# Vaccinia virus OPG088, Glutaredoxin-2 [P68460]

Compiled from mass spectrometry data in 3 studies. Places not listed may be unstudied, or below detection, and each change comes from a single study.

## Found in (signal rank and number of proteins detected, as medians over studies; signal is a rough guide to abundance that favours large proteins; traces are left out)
  HFFF-TERT fibroblasts (Homo sapiens with Vaccinia virus) [#380 of 7200 (1 study)]

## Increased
  human HFFF-TERT fibroblasts; vaccinia virus 6 h vs 18 h mock: 5.5× (n=3)
  human HFFF-TERT fibroblasts; vaccinia virus 8 h vs 18 h mock: 22× (n=3)
  human HFFF-TERT fibroblasts; vaccinia virus 12 h vs 18 h mock: 52× (n=3)
  human HFFF-TERT fibroblasts; vaccinia virus 18 h vs 18 h mock: 89× (n=3)
  human HFFF-TERT telomerase-immortalised foreskin fibroblasts; MVA infection (4 h) vs mock-infected: 4.9× (n=2)
  human HFFF-TERT telomerase-immortalised foreskin fibroblasts; MVA infection (8 h) vs mock-infected: 16× (n=2)
  human HFFF-TERT telomerase-immortalised foreskin fibroblasts; MVA infection (12 h) vs mock-infected: 25× (n=2)
  human HFFF-TERT telomerase-immortalised foreskin fibroblasts; MVA infection (18 h) vs mock-infected: 22× (n=2)
  human HFFF-TERT telomerase-immortalised foreskin fibroblasts; MVA infection with cytosine arabinoside (18 h) vs mock-infected: 4.5× (n=2)
  human PANC-1 pancreatic carcinoma cells; vvDD-IL15 vaccinia virus infection vs mock: 5× (n=4)
  human PANC-1 pancreatic carcinoma cells; vvDD-IL2 vaccinia virus infection vs mock: 5.4× (n=4)
  PMA-differentiated human THP-1 macrophages; MVA infection (12 h) vs mock-infected (12 h): 670× (n=2)
  PMA-differentiated human THP-1 macrophages; MVA infection with cytosine arabinoside (12 h) vs mock-infected (12 h): 150× (n=2)

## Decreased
  human HFFF-TERT fibroblasts; MG132 (from 2 h after infection) vs no MG132, in vaccinia virus infection at 12 h: 5.7× (n=3)

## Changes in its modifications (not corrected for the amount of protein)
  S100 phosphorylation (P68460): human PANC-1 pancreatic carcinoma cells; vvDD-IL2 vaccinia virus infection vs mock: 3.4× higher (n=4)